RC3H1 Roquin-1 in Homo sapiens [Q5TC82]

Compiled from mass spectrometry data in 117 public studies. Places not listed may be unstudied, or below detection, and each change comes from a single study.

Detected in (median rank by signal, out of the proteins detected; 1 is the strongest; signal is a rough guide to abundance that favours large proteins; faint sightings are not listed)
- A549-ACE2 cells (Homo sapiens with Severe acute respiratory syndrome coronavirus 2) — #170 of 5700 (1 study)
- A549-ACE2 cells (Homo sapiens with Severe acute respiratory syndrome-related coronavirus) — #340 of 5700 (1 study)
- A549-ACE2 cells — #410 of 5700 (1 study)
- saliva — #630 of 1000 (1 study)
- D283 Med cells — #2000 of 9600 (1 study)
- KMS-34 cells — #1600 of 4700 (1 study)
- mesenchymal stem cells — #2700 of 6300 (1 study)
- HFFF-TERT fibroblasts (Homo sapiens with Human betaherpesvirus 5) — #3000 of 7800 (1 study)
- MM.1S cells — #2900 of 5400 (3 studies, 2800 to 4700)
- NCI-H929 cells — #3600 of 8500 (1 study)
- embryoid bodies — #3400 of 7200 (1 study)
- induced pluripotent stem cells — #3700 of 8000 (3 studies, 3300 to 4300)
- RPMI-8226 cells — #3400 of 6200 (2 studies, 1800 to 5000)
- PANC-1 cells — #4000 of 8200 (2 studies, 2300 to 5600)
- KBM-7 cells — #3900 of 7500 (1 study)
- JJN-3 cells — #4100 of 8400 (1 study)
- THP-1 cells — #3400 of 5700 (2 studies, 1900 to 4900)
- foreskin fibroblasts — #3800 of 7200 (1 study)
- cancer cell lines — #3900 of 7300 (1 study)
- TIG-3 cells — #3800 of 6700 (1 study)
- 1321N1 cells — #4900 of 11000 (1 study)
- A549 cells (Homo sapiens with Influenza A virus) — #4300 of 8600 (1 study)
- MDA-MB-468 cells — #4900 of 11000 (1 study)
- NALM-6 cells — #4300 of 8100 (1 study)
- SCaBER cells — #3500 of 5400 (1 study)
- valve interstitial cells — #4100 of 7600 (1 study)
- hESC-derived organoids — #4000 of 7200 (1 study)
- aortic smooth muscle cells — #3500 of 5300 (1 study)
- HFFF2 cells (Homo sapiens with Human betaherpesvirus 5) — #4000 of 6800 (1 study)
- LS180 cells — #5100 of 11000 (1 study)
- HEK293T cells — #4300 of 7800 (7 studies, 3700 to 6400)
- Jurkat cells — #4500 of 8400 (2 studies, 3000 to 6000)
- kidney tubular epithelial cells — #4700 of 9200 (1 study)
- HEL cells — #3700 of 5500 (1 study)
- SUM159PT cells — #4300 of 7200 (1 study)
- hTERT RPE-1 cells — #4400 of 7800 (2 studies, 4300 to 4500)
- MAST109 cells — #4700 of 8700 (1 study)
- KCNR cells — #4700 of 8700 (1 study)
- Mast97 cells — #4700 of 8700 (1 study)
- K562 cells — #4300 of 7100 (3 studies, 2300 to 4600)
- HFFF-TERT fibroblasts (Homo sapiens with human cytomegalovirus) — #4400 of 7300 (1 study)
- VCaP cells — #4400 of 7100 (1 study)
- A375 cells — #4900 of 9000 (1 study)
- SW620 cells — #4600 of 7900 (1 study)
- MCF7 and T47D cells — #4500 of 7400 (1 study)
- iPSC-derived cardiac cells — #4300 of 6800 (1 study)
- A2780 cells — #4500 of 7300 (1 study)
- lymphoma cell lines — #5000 of 9100 (1 study)
- HCT116 cells — #4900 of 8700 (5 studies, 4100 to 5900)
- RKO cells — #4100 of 5900 (1 study)
- MD55A3 cells — #4700 of 7700 (1 study)
- SK-MEL-28 cells — #5500 of 11000 (1 study)
- iPSC-derived neurons — #4800 of 8200 (2 studies, 4700 to 4900)
- Huh7 cells — #5500 of 10000 (2 studies, 5000 to 6000)
- RC-K8 cells — #4800 of 7800 (1 study)
- cultured breast cell line — #4500 of 6900 (1 study)
- induced neurons — #4900 of 8000 (2 studies, 4200 to 5600)
- KYSE-270 cells — #5100 of 8300 (1 study)
- U2OS cells — #5100 of 8000 (5 studies, 4200 to 6100)
- HFFF2 cells — #4700 of 6700 (1 study)
- lentoid bodies — #5300 of 8700 (1 study)
- glioma stem cells — #4800 of 7000 (1 study)
- HEK293 cells — #5400 of 8700 (5 studies, 4100 to 6000)
- SNU-C5 cells (Homo sapiens with Escherichia coli) — #5500 of 9100 (1 study)
- fibroblasts (Homo sapiens with Human betaherpesvirus 5) — #4800 of 6900 (1 study)
- COR-L24 cells — #5300 of 8500 (1 study)
- SNU-C5 cells — #5200 of 8000 (1 study)
- OV231 cells — #4900 of 7200 (1 study)
- SH-SY5Y cells — #5600 of 9000 (4 studies, 4700 to 6300)
- fibroblasts — #5000 of 7300 (1 study)
- fibroblasts (Homo sapiens with Murine respirovirus) — #5000 of 7300 (1 study)
- trophectoderm-like cells — #5500 of 8600 (1 study)
- LM2 cells — #5100 of 7400 (1 study)
- A-498 cells — #5100 of 7400 (1 study)
- SW480 cells — #5600 of 8500 (3 studies, 4700 to 5700)
- medulloblastoma — #5500 of 8200 (1 study)
- medulloblastoma tumor — #5600 of 8300 (1 study)
- MDA-MB-231 cells — #6000 of 9500 (2 studies, 5400 to 6500)
- MEL202 R625G-DEG cells — #5500 of 7900 (1 study)
- HepG2 cells — #5800 of 8700 (2 studies, 5000 to 6700)
- embryonic stem cells — #6000 of 9000 (1 study)
- prostate cancer cells — #6300 of 9600 (1 study)
- HT-29 cells — #6100 of 9100 (3 studies, 4400 to 6200)
- A549 cells — #6100 of 8900 (2 studies, 5700 to 6400)
- T-REx-293 cells — #6100 of 8900 (1 study)
- iPSC-derived cardiomyocytes — #7100 of 11000 (1 study)

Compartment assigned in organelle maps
- ribosome — U2OS cells, iNeurons, CFBE41o- cells
- nucleus (UniProt gives cytoplasm and p-body) — U2OS cells, NCI-H1568 cells, NCI-H1975 cells

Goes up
- cortical organoids (IDMA medium) vs undifferentiated iPSCs [10-week cortical organoids differentiated from human induced pluripotent stem cells vs human induced pluripotent stem cells (UCLiOO017-A-1 line)]: quantified only in IDMA organoid (n=3)
- Ngn2-induced neurons (18 days) vs hiPSCs [human hiPSC-derived Ngn2-induced neurons vs human hiPSCs]: 5.9x (n=2)
- CTL019 CAR-T cells (3 days) vs no CAR-T cells, non-targeting control [human JeKo-1 mantle cell lymphoma cells with CRISPR activation]: 1.6x (n=3)
- 12 h after enzymatic dissociation vs undissociated monolayer [human induced pluripotent stem cell-derived retinal pigment epithelium monolayers]: 1.3x (n=3)

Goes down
- thalidomide-degrader-resistant vs parental [human A1847 ovarian cancer cells]: 2.2x (n=4)
- MG132 vs DMSO in cysteine-free medium [human HEK293T cells]: 1.5x (n=4)
- replicative senescent vs proliferative, both ATP-supplemented [NP-40-soluble fraction of human IMR90 lung fibroblasts]: 1.5x (n=4)
- day 2 vs day 0 of neuronal differentiation [H9 human embryonic stem cells differentiating into induced neurons by NGN2 induction]: 1.3x (n=2)
- day 60 vs day 5 of maturation, cTnC D65A mutant [human iPSC-derived cardiomyocytes]: 2.3x (n=3)
- iPSC-derived endothelial cells (day 21) vs undifferentiated iPSCs [human iPSC-derived endothelial cells vs human induced pluripotent stem cells]: 3x (n=3)
- day 7 of differentiation vs day 0 iPSCs [human Ff-I01 iPSCs differentiated into hepatocyte-like cells in 2D culture]: 2x (n=3)
- day 17 of differentiation vs day 0 iPSCs [human Ff-I01 iPSCs differentiated into hepatocyte-like cells in 2D culture]: 2.5x (n=2)
- PMA vs untreated, in SNORD91A-inactivated cells [human K562 cells with SNORD91A gene inactivated]: quantified only in SNORD91A KO untreated (n=4)
- RMC-7977 (168 h) vs DMSO [human PANC-1 pancreatic cancer cells]: 1.5x (n=3)
- 5 uM brequinar (24 h) vs DMSO [human PaTu-8988T pancreatic cancer cells]: 1.4x (n=3)
- 40 nM bis-HTE-dd-cGAMP for 18 h vs untreated [human THP-1 monocytic cells]: 1.7x (n=4)

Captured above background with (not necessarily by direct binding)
- BirA-ADAR1 p150 vs BirA-GFP, untreated [BioID proximity-labeling pull-downs from human Flp-In T-REx 293 cells]: quantified only in p150 untreated (n=3)
- BirA-ADAR1 p150 vs BirA-GFP, both interferon alpha 2a treated [BioID proximity-labeling pull-downs from human Flp-In T-REx 293 cells]: quantified only in p150 IFN (n=3)
- BirA-ADAR1 p150 vs BirA-GFP, both poly(I:C) treated [BioID proximity-labeling pull-downs from human Flp-In T-REx 293 cells]: quantified only in p150 poly(I:C) (n=3)
- BirA-ADAR1 p150 EAA mutant vs BirA-GFP, both interferon alpha 2a treated [BioID proximity-labeling pull-downs from human Flp-In T-REx 293 cells]: quantified only in p150 EAA IFN (n=3)
- BirA-ADAR1 p150 EAA mutant vs BirA-GFP, both poly(I:C) treated [BioID proximity-labeling pull-downs from human Flp-In T-REx 293 cells]: quantified only in p150 EAA poly(I:C) (n=3)
- RNA1.2 sense probe vs antisense probe [lncRNA RAP-MS pull-downs from human foreskin fibroblasts lytically infected with HCMV Toledo]: quantified only in RNA1.2 sense (n=2)
- RNA2.7 sense probe vs antisense probe [lncRNA RAP-MS pull-downs from human foreskin fibroblasts lytically infected with HCMV Toledo]: quantified only in RNA2.7 sense (n=2)
- anti-IGF2BP3 pull-down vs control IgG, tunicamycin [anti-IGF2BP3 or control IgG immunoprecipitates from human HCT116 cells]: quantified only in IGF2BP3 tunicamycin (n=3)
- miniTurbo-NEDD4-1 proximity labeling vs miniTurbo alone [streptavidin pull-downs of biotinylated proteins from human T-REx Flp-In HEK293 cells expressing Flag-miniTurbo]: 12x (n=2)
- wild-type TTP-APEX2 pull-down vs GFP-APEX2 pull-down [streptavidin pull-downs of APEX2-labelled proteins from human HEK293 cells expressing APEX2-fused constructs]: 3.5x (n=3)
- HA-miniTurboID-DPP9 pull-down vs DPP9 knockout cells without bait [streptavidin pull-downs of biotinylated proteins from human HEK293 DPP9 knockout Flp-In T-REx cells]: quantified only in mTB-DPP9 bait (n=3)
- BioID-Myc-EYA4 pull-down vs BioID-Myc alone [streptavidin pull-downs of biotinylated proteins from human HEK293T cells expressing BioID-Myc constructs]: 4.9x (n=4)
- TRMT112-BirA* pull-down vs BirA* alone [BioID streptavidin pull-downs from human HEK293T cells]: 2.8x (n=5)
- wild-type TTP-APEX2 pull-down vs GFP-APEX2 control [streptavidin pull-downs of APEX2-labelled proteins from doxycycline-induced human HEK293T cells expressing APEX2 fusion constructs]: 3.2x (n=3)
- BirA-YAP pull-down vs BirA empty [streptavidin BioID pull-downs from human LX-2 hepatic stellate cells]: quantified only in BirA-YAP (n=3)
- BirA-TAZ pull-down vs BirA empty [streptavidin BioID pull-downs from human LX-2 hepatic stellate cells]: quantified only in BirA-TAZ (n=3)
- UV crosslinked vs non-crosslinked [RNA-binding protein eRIC pull-downs from cultured patient-derived human osteosarcoma cells]: 2.1x (n=8)
- G3BP1-APEX vs NES-APEX pull-down, both with DMSO and arsenate stress [streptavidin pull-downs of APEX-biotinylated proteins from tetracycline-induced human U2OS cells under sodium arsenate stress]: 2.3x (n=3)
- G3BP1-APEX vs NES-APEX pull-down, both with QUMA-1 and arsenate stress [streptavidin pull-downs of APEX-biotinylated proteins from tetracycline-induced human U2OS cells under sodium arsenate stress]: 4x (n=4)
- MX2-TurboID fusion vs TurboID released from MX2 (T2A control), no interferon [streptavidin pull-downs of biotinylated proteins from human U87-MG cells expressing doxycycline-induced MX2 constructs with TurboID]: 13x (n=4)
- MX2-TurboID fusion vs TurboID released from MX2 (T2A control), both infected with HSV-1 [streptavidin pull-downs of biotinylated proteins from human U87-MG cells expressing doxycycline-induced MX2 constructs with TurboID]: 13x (n=4)

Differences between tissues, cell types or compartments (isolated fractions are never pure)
- nucleus vs whole cell input [human neural stem cells]: 2.4x higher (n=4)

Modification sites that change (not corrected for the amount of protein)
- S1044 phosphorylation (Q5TC82): 10% serum (10 min) vs untreated [human cardiac myocytes (HCM) in culture]: 3.5x lower (n=4)
- S462 phosphorylation (Q5TC82): 10% serum (10 min) vs untreated [human cardiac myocytes (HCM) in culture]: 1.9x lower (n=4)
- S462 phosphorylation (Q5TC82): 10% serum (10 min) vs untreated [human HaCaT cells]: 17x lower (n=4)
- S462 phosphorylation (Q5TC82): 10% serum (10 min) vs untreated [human MIA PaCa-2 cells]: 46x lower (n=4)
- S531 and/or S535 phosphorylation (Q5TC82): insulin (10 nM, 15 min) vs unstimulated [human SH-SY5Y neuroblastoma cells, serum-starved for 4 h]: 1.8x lower (n=5)
- S531 and/or S535 phosphorylation (Q5TC82): IGF-1 (10 nM, 15 min) vs unstimulated [human SH-SY5Y neuroblastoma cells, serum-starved for 4 h]: 1.7x lower (n=6)
- S531 and/or S535 phosphorylation (Q5TC82): 1Ins analog (10 nM, 15 min) vs unstimulated [human SH-SY5Y neuroblastoma cells, serum-starved for 4 h]: 1.5x lower (n=6)
- S690 phosphorylation (Q5TC82): 10% serum (10 min) vs untreated [human cardiac myocytes (HCM) in culture]: 3.5x lower (n=4)
- S690 phosphorylation (Q5TC82): 10% serum (10 min) vs untreated [human DLD-1 cells]: 4.3x lower (n=4)
- S690 phosphorylation (Q5TC82): 10% serum (10 min) vs untreated [human HaCaT cells]: 5.1x lower (n=4)
- S690 phosphorylation (Q5TC82): 10% serum (10 min) vs untreated [human ML-1 cells]: 5.8x lower (n=4)
- S772 phosphorylation (Q5TC82): 10% serum (10 min) vs untreated [human MIA PaCa-2 cells]: 50x higher (n=4)
- S863 phosphorylation (Q5TC82): additional 10% serum (10 min) vs untreated [human SU-DHL-4 cells]: 2.4x higher (n=4)
- T875 phosphorylation (Q5TC82): 10% serum (10 min) vs untreated [human HaCaT cells]: 8.9x higher (n=4)